## Wnt inhibitory factor 1 (Wif1), Mus musculus

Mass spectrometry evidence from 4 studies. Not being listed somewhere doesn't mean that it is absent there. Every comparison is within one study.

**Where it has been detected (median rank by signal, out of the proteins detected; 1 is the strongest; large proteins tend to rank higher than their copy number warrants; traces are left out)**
nucleus pulposus; rank 1000 of 4300 (1 study)
cortical neurons; rank 4100 of 8600 (1 study)
primary neurons; rank 5700 of 9200 (1 study)

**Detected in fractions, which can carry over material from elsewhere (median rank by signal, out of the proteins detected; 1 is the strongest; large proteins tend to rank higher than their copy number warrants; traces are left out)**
astrocytes, culture medium; rank 890 of 3400 (1 study)